NCL1 Multisite-specific tRNA:(cytosine-C(5))-methyltransferase, Saccharomyces cerevisiae [P38205]

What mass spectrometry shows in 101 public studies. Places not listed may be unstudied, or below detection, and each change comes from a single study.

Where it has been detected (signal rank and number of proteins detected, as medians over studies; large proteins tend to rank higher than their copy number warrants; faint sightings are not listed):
  cultured cells | no. 480 of 2900 (88 studies, middle half 350 to 680)
  meiotic cells | no. 710 of 2600 (1 study)
  colonies | no. 790 of 2500 (1 study)

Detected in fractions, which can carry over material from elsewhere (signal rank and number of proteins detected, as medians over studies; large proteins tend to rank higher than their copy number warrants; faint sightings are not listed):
  cultured cells, cytosol | no. 130 of 2600 (1 study)
  cultured cells, 24,000 g pellet | no. 280 of 3400 (1 study)
  cultured cells, 12,000 g pellet | no. 300 of 3600 (1 study)
  cultured cells, 3,000 g pellet | no. 370 of 3900 (1 study)
  cultured cells, 1,000 g pellet | no. 380 of 3900 (1 study)
  cultured cells, 78,000 g pellet | no. 330 of 2800 (1 study)
  cultured cells, soluble fraction | no. 290 of 2200 (4 studies, 220 to 440)
  cultured cells, ribosomes | no. 280 of 1900 (1 study)
  cultured cells, 6,000 g pellet | no. 420 of 4000 (1 study)
  cultured cells, insoluble fraction | no. 630 of 3000 (2 studies, 420 to 850)
  cultured cells, chromatin | no. 890 of 4300 (2 studies, 830 to 950)
  cultured cells, nucleus | no. 880 of 3400 (1 study)

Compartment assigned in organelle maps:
  nucleus | yeast cells

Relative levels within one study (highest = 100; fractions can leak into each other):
  fractions of cultured cells: whole 100, crude membranes 18, ER membranes, Rtn1 immunoisolation 14, carbonate-washed membranes 6
  fractions of cultured cells: 100 kDa filter retentate 100, 50 kDa filter retentate 83, 30 kDa filter retentate 20
  fractions of cultured cells: cytosol 100, 3,000 g pellet 27, 1,000 g pellet 24, 24,000 g pellet 21, down to 78,000 g pellet 14

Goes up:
  nitrogen limitation (C/N 50) vs carbon limitation, in Saccharomyces cerevisiae chemostat cultures at dilution rate 0.2 per hour: 1.4-fold (n=2)
  10 mM 3-AT (15 min) vs untreated, monosome fraction, in sucrose gradient fractions of formaldehyde-crosslinked cytoplasmic extracts from Saccharomyces cerevisiae BY4741 cells: 2.2-fold (n=4)
  2 h recovery vs YPE growth, wild type, in Saccharomyces cerevisiae cells: 1.5-fold (n=3)

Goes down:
  tunicamycin (4 h) vs untreated, in wild-type Saccharomyces cerevisiae cells grown in SCD medium: 1.7-fold (n=4)
  NatB catalytic subunit (naa20) knockout vs wild type, both in synthetic complete medium at 30 °C, in BY4741 yeast cells: 1.5-fold (n=4)
  oleate vs glucose as carbon source, in whole cells of Saccharomyces cerevisiae strain BY4741: 1.5-fold (n=4)

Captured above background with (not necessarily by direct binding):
  eGFP-Atg8 pull-down (wild-type Ede1) vs untagged control, in anti-GFP pull-downs from rapamycin-treated Saccharomyces cerevisiae cells: 2.2-fold (n=4)
  eGFP-Atg8 pull-down (Ede1 AIM mutant) vs untagged control, in anti-GFP pull-downs from rapamycin-treated Saccharomyces cerevisiae cells: 3-fold (n=4)
  eGFP-Atg8 pull-down vs untagged control, in anti-GFP pull-downs from rapamycin-treated Saccharomyces cerevisiae cells: 4.2-fold (n=4)
  FLAG-tagged Jlp2 pull-down vs HA-tagged Jlp2 control, in anti-FLAG pull-downs from Saccharomyces cerevisiae cells: 7.3-fold (n=4)

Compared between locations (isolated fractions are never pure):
  pellet vs supernatant fraction, unstressed, in high-speed sedimentation fractions of cross-linked lysate of Saccharomyces cerevisiae cells expressing Myc-tagged Tpk3: 1.8-fold lower (n=3)
  Elo3-isolated ER membranes vs whole cell lysate, in Saccharomyces cerevisiae cells expressing Elo3 bait grown in SCD complete medium: 7.9-fold lower (n=3)
  Rtn1-isolated ER membranes vs whole cell lysate, in Saccharomyces cerevisiae cells expressing Rtn1 bait grown in SCD complete medium: 5.6-fold lower (n=3)

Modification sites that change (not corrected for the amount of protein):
  S424 phosphorylation (P38205): rapamycin for 1 h vs untreated, in npr1 deletion cells, in Saccharomyces cerevisiae cells grown in synthetic dextrose complete medium: 1.9-fold higher (n=3)
  S424 phosphorylation (P38205): 8 days of starvation vs exponential growth, both untreated, in Saccharomyces cerevisiae cells grown in SD medium: 1.7-fold higher (n=3)
  S424 phosphorylation (P38205): heat shock vs exponential growth, both untreated, in Saccharomyces cerevisiae cells grown in SD medium: 2.1-fold lower (n=3)
  S424 phosphorylation (P38205): nitrogen starvation vs exponential growth, wild type, in Saccharomyces cerevisiae wild-type cells grown in synthetic dextrose complete medium: 1.9-fold higher (n=6)
  S667 phosphorylation (P38205): heat shock vs exponential growth, both untreated, in Saccharomyces cerevisiae cells grown in SD medium: 2.8-fold higher (n=3)
  S667 phosphorylation (P38205): starvation vs exponential growth, in Saccharomyces cerevisiae BY4741 cells: 1.8-fold higher (n=2)
  T426 phosphorylation (P38205): rapamycin for 1 h vs untreated, in npr1 deletion cells, in Saccharomyces cerevisiae cells grown in synthetic dextrose complete medium: 1.5-fold higher (n=3)
  T426 phosphorylation (P38205): 8 days of starvation vs exponential growth, both untreated, in Saccharomyces cerevisiae cells grown in SD medium: 25-fold higher (n=3)
  T436 phosphorylation (P38205): nitrogen starvation vs exponential growth, wild type, in Saccharomyces cerevisiae wild-type cells grown in synthetic dextrose complete medium: 1.7-fold lower (n=6)
  T665 phosphorylation (P38205): rapamycin for 1 h vs untreated, in npr1 deletion cells, in Saccharomyces cerevisiae cells grown in synthetic dextrose complete medium: 2.7-fold higher (n=3)
  T665 phosphorylation (P38205): nitrogen starvation vs exponential growth, wild type, in Saccharomyces cerevisiae wild-type cells grown in synthetic dextrose complete medium: 1.9-fold higher (n=6)
  T665 phosphorylation (P38205): starvation vs exponential growth, in Saccharomyces cerevisiae BY4741 cells: 3-fold higher (n=2)